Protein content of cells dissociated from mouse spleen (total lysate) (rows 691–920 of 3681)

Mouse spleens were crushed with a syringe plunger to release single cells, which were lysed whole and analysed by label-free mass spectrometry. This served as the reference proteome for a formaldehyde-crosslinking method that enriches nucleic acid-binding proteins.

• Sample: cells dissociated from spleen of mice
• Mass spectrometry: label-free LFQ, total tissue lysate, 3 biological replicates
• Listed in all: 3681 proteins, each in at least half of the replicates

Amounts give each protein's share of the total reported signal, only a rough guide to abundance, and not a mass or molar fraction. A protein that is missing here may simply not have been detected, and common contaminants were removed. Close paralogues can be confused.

691. Lsm8 U6 snRNA-associated Sm-like protein LSm8 [Q6ZWM4] — 260 ppm
692. Mat2a S-adenosylmethionine synthase isoform type-2 [Q3THS6] — 260 ppm
693. Rab2a Ras-related protein Rab-2A [P53994] — 260 ppm
694. Stmn1 Stathmin [P54227] — 260 ppm
695. Erp44 Endoplasmic reticulum resident protein 44 [Q9D1Q6] — 260 ppm
696. Hars1 Histidine--tRNA ligase, cytoplasmic [Q61035] — 260 ppm
697. Ifi30 Gamma-interferon-inducible lysosomal thiol reductase [Q9ESY9] — 260 ppm
698. Aars1 Alanine--tRNA ligase, cytoplasmic [Q8BGQ7] — 260 ppm
699. Rab10 Ras-related protein Rab-10 [P61027] — 260 ppm
700. Add1 Alpha-adducin [Q9QYC0] — 260 ppm
701. Upf1 Regulator of nonsense transcripts 1 [Q9EPU0] — 260 ppm
702. Rprd1b Regulation of nuclear pre-mRNA domain-containing protein 1B [Q9CSU0] — 260 ppm
703. Stk10 Serine/threonine-protein kinase 10 [O55098] — 260 ppm
704. Pck2 Phosphoenolpyruvate carboxykinase [GTP], mitochondrial [Q8BH04] — 260 ppm
705. Mcm5 DNA replication licensing factor MCM5 [P49718] — 260 ppm
706. Capns1 Calpain small subunit 1 [O88456] — 260 ppm
707. Iars1 Isoleucine--tRNA ligase, cytoplasmic [Q8BU30] — 260 ppm
708. Dnpep Aspartyl aminopeptidase [Q9Z2W0] — 260 ppm
709. Ndufa10 NADH dehydrogenase [ubiquinone] 1 alpha subcomplex subunit 10, mitochondrial [Q99LC3] — 260 ppm
710. Hmox2 Heme oxygenase 2 [O70252] — 260 ppm
711. Elob Elongin-B [P62869] — 250 ppm
712. Rpl36a Large ribosomal subunit protein eL42 [P83882] — 250 ppm
713. Anp32e Acidic leucine-rich nuclear phosphoprotein 32 family member E [P97822] — 250 ppm
714. Cstb Cystatin-B [Q62426] — 250 ppm
715. Stk24 Serine/threonine-protein kinase 24 [Q99KH8] — 250 ppm
716. Septin2 Septin-2 [P42208] — 250 ppm
717. Fkbp3 Peptidyl-prolyl cis-trans isomerase FKBP3 [Q62446] — 250 ppm
718. Nono Non-POU domain-containing octamer-binding protein [Q99K48] — 250 ppm
719. Cyfip2 Cytoplasmic FMR1-interacting protein 2 [Q5SQX6] — 250 ppm
720. Lipa Lysosomal acid lipase/cholesteryl ester hydrolase [Q9Z0M5] — 250 ppm
721. Grhpr Glyoxylate reductase/hydroxypyruvate reductase [Q91Z53] — 250 ppm
722. Acot9/Acot10 Acyl-coenzyme A thioesterase 9, mitochondrial [Q9R0X4] — 250 ppm
723. Pld4 5'-3' exonuclease PLD4 [Q8BG07] — 250 ppm
724. Myg1 MYG1 exonuclease [Q9JK81] — 250 ppm
725. Kctd12 BTB/POZ domain-containing protein KCTD12 [Q6WVG3] — 250 ppm
726. Uqcrh Cytochrome b-c1 complex subunit 6, mitochondrial [P99028] — 250 ppm
727. Rpl35a Large ribosomal subunit protein eL33 [O55142] — 250 ppm
728. Aco1 Cytoplasmic aconitate hydratase [P28271] — 250 ppm
729. Cd180 CD180 antigen [Q62192] — 250 ppm
730. Acadm Medium-chain specific acyl-CoA dehydrogenase, mitochondrial [P45952] — 250 ppm
731. Usp9x Ubiquitin carboxyl-terminal hydrolase 9X [P70398] — 240 ppm
732. Eftud2 116 kDa U5 small nuclear ribonucleoprotein component [O08810] — 240 ppm
733. Coro1b Coronin-1B [Q9WUM3] — 240 ppm
734. Raly RNA-binding protein Raly [Q64012] — 240 ppm
735. Rpa1 Replication protein A 70 kDa DNA-binding subunit [Q8VEE4] — 240 ppm
736. Nudc Nuclear migration protein nudC [O35685] — 240 ppm
737. Apmap Adipocyte plasma membrane-associated protein [Q9D7N9] — 240 ppm
738. Rplp1 Large ribosomal subunit protein P1 [P47955] — 240 ppm
739. Pgm1 Phosphoglucomutase-1 [Q9D0F9] — 240 ppm
740. Hexb Beta-hexosaminidase subunit beta [P20060] — 240 ppm
741. Rab8a Ras-related protein Rab-8A [P55258] — 240 ppm
742. Rpl31 Large ribosomal subunit protein eL31 [P62900] — 240 ppm
743. Psmd8 26S proteasome non-ATPase regulatory subunit 8 [Q9CX56] — 240 ppm
744. Vcl Vinculin [Q64727] — 240 ppm
745. Uba6 Ubiquitin-like modifier-activating enzyme 6 [Q8C7R4] — 240 ppm
746. Tubb1 Tubulin beta-1 chain [A2AQ07] — 240 ppm
747. Rab5c Ras-related protein Rab-5C [P35278] — 240 ppm
748. Uso1 General vesicular transport factor p115 [Q9Z1Z0] — 240 ppm
749. Calu Calumenin [O35887] — 240 ppm
750. Sash3 SAM and SH3 domain-containing protein 3 [Q8K352] — 240 ppm
751. Psmd5 26S proteasome non-ATPase regulatory subunit 5 [Q8BJY1] — 240 ppm
752. Sec22b Vesicle-trafficking protein SEC22b [O08547] — 240 ppm
753. Sfpq Splicing factor, proline- and glutamine-rich [Q8VIJ6] — 240 ppm
754. Sfn 14-3-3 protein sigma [O70456] — 240 ppm
755. Ubqln1 Ubiquilin-1 [Q8R317] — 240 ppm
756. Lonp1 Lon protease homolog, mitochondrial [Q8CGK3] — 240 ppm
757. Pycard Apoptosis-associated speck-like protein containing a CARD [Q9EPB4] — 240 ppm
758. Ctsc Dipeptidyl peptidase 1 [P97821] — 240 ppm
759. Kif5b Kinesin-1 heavy chain [Q61768] — 230 ppm
760. Ilf3 Interleukin enhancer-binding factor 3 [Q9Z1X4] — 230 ppm
761. Ppp2r2a Serine/threonine-protein phosphatase 2A 55 kDa regulatory subunit B alpha isoform [Q6P1F6] — 230 ppm
762. Ppa2 Inorganic pyrophosphatase 2, mitochondrial [Q91VM9] — 230 ppm
763. Fis1 Mitochondrial fission 1 protein [Q9CQ92] — 230 ppm
764. Lsm4 U6 snRNA-associated Sm-like protein LSm4 [Q9QXA5] — 230 ppm
765. Sfxn3 Sideroflexin-3 [Q91V61] — 230 ppm
766. Trap1 Heat shock protein 75 kDa, mitochondrial [Q9CQN1] — 230 ppm
767. Farsa Phenylalanine--tRNA ligase alpha subunit [Q8C0C7] — 230 ppm
768. Eif4a2 Eukaryotic initiation factor 4A-II [P10630] — 230 ppm
769. Mical1 [F-actin]-monooxygenase MICAL1 [Q8VDP3] — 230 ppm
770. Ethe1 Persulfide dioxygenase ETHE1, mitochondrial [Q9DCM0] — 230 ppm
771. Glg1 Golgi apparatus protein 1 [Q61543] — 230 ppm
772. Hnrnph2 Heterogeneous nuclear ribonucleoprotein H2 [P70333] — 230 ppm
773. Thumpd1 THUMP domain-containing protein 1 [Q99J36] — 230 ppm
774. Prpsap2 Phosphoribosyl pyrophosphate synthase-associated protein 2 [Q8R574] — 230 ppm
775. Plek Pleckstrin [Q9JHK5] — 230 ppm
776. Rpia Ribose-5-phosphate isomerase [P47968] — 230 ppm
777. Mbnl1 Muscleblind-like protein 1 [Q9JKP5] — 230 ppm
778. Dlst Dihydrolipoyllysine-residue succinyltransferase component of 2-oxoglutarate dehydrogenase complex, mitochondrial [Q9D2G2] — 230 ppm
779. Tnfaip8l2 Tumor necrosis factor alpha-induced protein 8-like protein 2 [Q9D8Y7] — 230 ppm
780. Ilf2 Interleukin enhancer-binding factor 2 [Q9CXY6] — 230 ppm
781. Eif3h Eukaryotic translation initiation factor 3 subunit H [Q91WK2] — 230 ppm
782. Actr1a Alpha-centractin [P61164] — 220 ppm
783. Pafah1b3 Platelet-activating factor acetylhydrolase IB subunit alpha1 [Q61205] — 220 ppm
784. Sf1 Splicing factor 1 [Q64213] — 220 ppm
785. Xrn2 5'-3' exoribonuclease 2 [Q9DBR1] — 220 ppm
786. Ruvbl2 RuvB-like 2 [Q9WTM5] — 220 ppm
787. Psmc4 26S proteasome regulatory subunit 6B [P54775] — 220 ppm
788. Gspt1 Eukaryotic peptide chain release factor GTP-binding subunit ERF3A [Q8R050] — 220 ppm
789. Ddx39a ATP-dependent RNA helicase DDX39A [Q8VDW0] — 220 ppm
790. Psmd4 26S proteasome non-ATPase regulatory subunit 4 [O35226] — 220 ppm
791. Arhgef6 Rho guanine nucleotide exchange factor 6 [Q8K4I3] — 220 ppm
792. Copg1 Coatomer subunit gamma-1 [Q9QZE5] — 220 ppm
793. Cpox Oxygen-dependent coproporphyrinogen-III oxidase, mitochondrial [P36552] — 220 ppm
794. Prpf19 Pre-mRNA-processing factor 19 [Q99KP6] — 220 ppm
795. Rabep2 Rab GTPase-binding effector protein 2 [Q91WG2] — 220 ppm
796. Ublcp1 Ubiquitin-like domain-containing CTD phosphatase 1 [Q8BGR9] — 220 ppm
797. Ppp1r7 Protein phosphatase 1 regulatory subunit 7 [Q3UM45] — 220 ppm
798. Akr7a2 Aflatoxin B1 aldehyde reductase member 2 [Q8CG76] — 220 ppm
799. Sfxn1 Sideroflexin-1 [Q99JR1] — 220 ppm
800. Rcsd1 CapZ-interacting protein [Q3UZA1] — 220 ppm
801. Eloc Elongin-C [P83940] — 220 ppm
802. Itgal Integrin alpha-L [P24063] — 220 ppm
803. Gdi1 Rab GDP dissociation inhibitor alpha [P50396] — 210 ppm
804. Gls Glutaminase kidney isoform, mitochondrial [D3Z7P3] — 210 ppm
805. Nasp Nuclear autoantigenic sperm protein [Q99MD9] — 210 ppm
806. Ola1 Obg-like ATPase 1 [Q9CZ30] — 210 ppm
807. Arhgap17 Rho GTPase-activating protein 17 [Q3UIA2] — 210 ppm
808. Ssr4 Translocon-associated protein subunit delta [Q62186] — 210 ppm
809. Grk2 Beta-adrenergic receptor kinase 1 [Q99MK8] — 210 ppm
810. Efhd2 EF-hand domain-containing protein D2 [Q9D8Y0] — 210 ppm
811. Tpp1 Tripeptidyl-peptidase 1 [O89023] — 210 ppm
812. Acss1 Acetyl-coenzyme A synthetase 2-like, mitochondrial [Q99NB1] — 210 ppm
813. Sptbn1 Spectrin beta chain, non-erythrocytic 1 [Q62261] — 210 ppm
814. Itsn2 Intersectin-2 [Q9Z0R6] — 210 ppm
815. Bdh1 D-beta-hydroxybutyrate dehydrogenase, mitochondrial [Q80XN0] — 210 ppm
816. Samm50 Sorting and assembly machinery component 50 homolog [Q8BGH2] — 210 ppm
817. Ewsr1 RNA-binding protein EWS [Q61545] — 210 ppm
818. Tm9sf2 Transmembrane 9 superfamily member 2 [P58021] — 210 ppm
819. Tomm34 Mitochondrial import receptor subunit TOM34 [Q9CYG7] — 210 ppm
820. Magoh/Magohb Protein mago nashi homolog [P61327] — 210 ppm
821. Snrpb/Snrpn Small nuclear ribonucleoprotein-associated protein B [P27048] — 210 ppm
822. Adss2 Adenylosuccinate synthetase isozyme 2 [P46664] — 210 ppm
823. Acad9 Complex I assembly factor ACAD9, mitochondrial [Q8JZN5] — 210 ppm
824. Hsd17b4 Peroxisomal multifunctional enzyme type 2 [P51660] — 210 ppm
825. Npepps Puromycin-sensitive aminopeptidase [Q11011] — 200 ppm
826. Ikbkb Inhibitor of nuclear factor kappa-B kinase subunit beta [O88351] — 200 ppm
827. Ckb Creatine kinase B-type [Q04447] — 200 ppm
828. Ppid Peptidyl-prolyl cis-trans isomerase D [Q9CR16] — 200 ppm
829. Acyp1 Acylphosphatase-1 [P56376] — 200 ppm
830. Akr1a1 Aldo-keto reductase family 1 member A1 [Q9JII6] — 200 ppm
831. Sdhc Succinate dehydrogenase cytochrome b560 subunit, mitochondrial [Q9CZB0] — 200 ppm
832. Uqcrq Cytochrome b-c1 complex subunit 8 [Q9CQ69] — 200 ppm
833. Cbx3 Chromobox protein homolog 3 [P23198] — 200 ppm
834. Thop1 Thimet oligopeptidase [Q8C1A5] — 200 ppm
835. Pold1 DNA polymerase delta catalytic subunit [P52431] — 200 ppm
836. Camk2d Calcium/calmodulin-dependent protein kinase type II subunit delta [Q6PHZ2] — 200 ppm
837. Ca2 Carbonic anhydrase 2 [P00920] — 200 ppm
838. Rbm8a RNA-binding protein 8A [Q9CWZ3] — 200 ppm
839. Aldh18a1 Delta-1-pyrroline-5-carboxylate synthase [Q9Z110] — 200 ppm
840. Mtch2 Mitochondrial carrier homolog 2 [Q791V5] — 200 ppm
841. Tars1 Threonine--tRNA ligase 1, cytoplasmic [Q9D0R2] — 200 ppm
842. Spag9 C-Jun-amino-terminal kinase-interacting protein 4 [Q58A65] — 200 ppm
843. Fgg Fibrinogen gamma chain [Q8VCM7] — 200 ppm
844. H4c1 Histone H4 [P62806] — 200 ppm
845. Pitrm1 Presequence protease, mitochondrial [Q8K411] — 200 ppm
846. Ddx6 Probable ATP-dependent RNA helicase DDX6 [P54823] — 200 ppm
847. Acaa1a 3-ketoacyl-CoA thiolase A, peroxisomal [Q921H8] — 200 ppm
848. Abce1 ATP-binding cassette sub-family E member 1 [P61222] — 200 ppm
849. Lamp1 Lysosome-associated membrane glycoprotein 1 [P11438] — 200 ppm
850. Lck Proto-oncogene tyrosine-protein kinase LCK [P06240] — 200 ppm
851. Aimp1 Aminoacyl tRNA synthase complex-interacting multifunctional protein 1 [P31230] — 200 ppm
852. Ndufb9 NADH dehydrogenase [ubiquinone] 1 beta subcomplex subunit 9 [Q9CQJ8] — 200 ppm
853. Ndufb8 NADH dehydrogenase [ubiquinone] 1 beta subcomplex subunit 8, mitochondrial [Q9D6J5] — 200 ppm
854. Nfkb1 Nuclear factor NF-kappa-B p105 subunit [P25799] — 200 ppm
855. Mlec Malectin [Q6ZQI3] — 200 ppm
856. Rab6a Ras-related protein Rab-6A [P35279] — 200 ppm
857. Vapa Vesicle-associated membrane protein-associated protein A [Q9WV55] — 190 ppm
858. Adprh ADP-ribosylhydrolase ARH1 [P54923] — 190 ppm
859. Arl6ip5 PRA1 family protein 3 [Q8R5J9] — 190 ppm
860. Gars1 Glycine--tRNA ligase [Q9CZD3] — 190 ppm
861. Cd38 ADP-ribosyl cyclase/cyclic ADP-ribose hydrolase 1 [P56528] — 190 ppm
862. Cpt1a Carnitine O-palmitoyltransferase 1, liver isoform [P97742] — 190 ppm
863. Bloc1s5 Biogenesis of lysosome-related organelles complex 1 subunit 5 [Q8R015] — 190 ppm
864. H2-Q7/H2-Q9 H-2 class I histocompatibility antigen, Q7 alpha chain [P14429] — 190 ppm
865. Gmps GMP synthase [glutamine-hydrolyzing] [Q3THK7] — 190 ppm
866. Etf1 Eukaryotic peptide chain release factor subunit 1 [Q8BWY3] — 190 ppm
867. Rassf2 Ras association domain-containing protein 2 [Q8BMS9] — 190 ppm
868. Fam107b Protein FAM107B [Q3TGF2] — 190 ppm
869. Dstn Destrin [Q9R0P5] — 190 ppm
870. Lrrc47 Leucine-rich repeat-containing protein 47 [Q505F5] — 190 ppm
871. Tsnax Translin-associated protein X [Q9QZE7] — 190 ppm
872. Cops4 COP9 signalosome complex subunit 4 [O88544] — 190 ppm
873. Ndufa12 NADH dehydrogenase [ubiquinone] 1 alpha subcomplex subunit 12 [Q7TMF3] — 190 ppm
874. Sgpl1 Sphingosine-1-phosphate lyase 1 [Q8R0X7] — 190 ppm
875. Aip AH receptor-interacting protein [O08915] — 190 ppm
876. Apbb1ip Amyloid beta A4 precursor protein-binding family B member 1-interacting protein [Q8R5A3] — 190 ppm
877. Sacm1l Phosphatidylinositol-3-phosphatase SAC1 [Q9EP69] — 190 ppm
878. Serpinb6 Serpin B6 [Q60854] — 190 ppm
879. Lrrc59 Leucine-rich repeat-containing protein 59 [Q922Q8] — 190 ppm
880. Dis3 Exosome complex exonuclease RRP44 [Q9CSH3] — 190 ppm
881. Plbd1 Phospholipase B-like 1 [Q8VCI0] — 190 ppm
882. Trnt1 CCA tRNA nucleotidyltransferase 1, mitochondrial [Q8K1J6] — 190 ppm
883. Nrdc Nardilysin [Q8BHG1] — 190 ppm
884. Eif5 Eukaryotic translation initiation factor 5 [P59325] — 190 ppm
885. Sugt1 Protein SGT1 homolog [Q9CX34] — 190 ppm
886. Hvcn1 Voltage-gated hydrogen channel 1 [Q3U2S8] — 190 ppm
887. Grpel1 GrpE protein homolog 1, mitochondrial [Q99LP6] — 180 ppm
888. Pccb Propionyl-CoA carboxylase beta chain, mitochondrial [Q99MN9] — 180 ppm
889. Hadh Hydroxyacyl-coenzyme A dehydrogenase, mitochondrial [Q61425] — 180 ppm
890. Rps29 Small ribosomal subunit protein uS14 [P62274] — 180 ppm
891. Psmd9 26S proteasome non-ATPase regulatory subunit 9 [Q9CR00] — 180 ppm
892. Oat Ornithine aminotransferase, mitochondrial [P29758] — 180 ppm
893. Ttll12 Tubulin--tyrosine ligase-like protein 12 [Q3UDE2] — 180 ppm
894. Prkcd Protein kinase C delta type [P28867] — 180 ppm
895. Spr Sepiapterin reductase [Q64105] — 180 ppm
896. Naa15 N-alpha-acetyltransferase 15, NatA auxiliary subunit [Q80UM3] — 180 ppm
897. Pcmt1 Protein-L-isoaspartate(D-aspartate) O-methyltransferase [P23506] — 180 ppm
898. Sod2 Superoxide dismutase [Mn], mitochondrial [P09671] — 180 ppm
899. Psme3 Proteasome activator complex subunit 3 [P61290] — 180 ppm
900. Api5 Apoptosis inhibitor 5 [O35841] — 180 ppm
901. Psmc6 26S proteasome regulatory subunit 10B [P62334] — 180 ppm
902. Chordc1 Cysteine and histidine-rich domain-containing protein 1 [Q9D1P4] — 180 ppm
903. Pabpn1 Polyadenylate-binding protein 2 [Q8CCS6] — 180 ppm
904. Ppp1cb Serine/threonine-protein phosphatase PP1-beta catalytic subunit [P62141] — 180 ppm
905. Psmd7 26S proteasome non-ATPase regulatory subunit 7 [P26516] — 180 ppm
906. Psmb7 Proteasome subunit beta type-7 [P70195] — 180 ppm
907. Kbtbd11 Kelch repeat and BTB domain-containing protein 11 [Q8BNW9] — 180 ppm
908. Dpm1 Dolichol-phosphate mannosyltransferase subunit 1 [O70152] — 180 ppm
909. Pgp Glycerol-3-phosphate phosphatase [Q8CHP8] — 180 ppm
910. Ap2a2 AP-2 complex subunit alpha-2 [P17427] — 180 ppm
911. Atp5me ATP synthase F(0) complex subunit e, mitochondrial [Q06185] — 180 ppm
912. Mob1a/Mob1b MOB kinase activator 1A [Q921Y0] — 180 ppm
913. Tomm40 Mitochondrial import receptor subunit TOM40 homolog [Q9QYA2] — 180 ppm
914. Rad23b UV excision repair protein RAD23 homolog B [P54728] — 180 ppm
915. Gstm1 Glutathione S-transferase Mu 1 [P10649] — 180 ppm
916. Dnajc8 DnaJ homolog subfamily C member 8 [Q6NZB0] — 180 ppm
917. Iars2 Isoleucine--tRNA ligase, mitochondrial [Q8BIJ6] — 180 ppm
918. Ndufa9 NADH dehydrogenase [ubiquinone] 1 alpha subcomplex subunit 9, mitochondrial [Q9DC69] — 180 ppm
919. Ccar2 Cell cycle and apoptosis regulator protein 2 [Q8VDP4] — 170 ppm
920. Fcrla Fc receptor-like A [Q920A9] — 170 ppm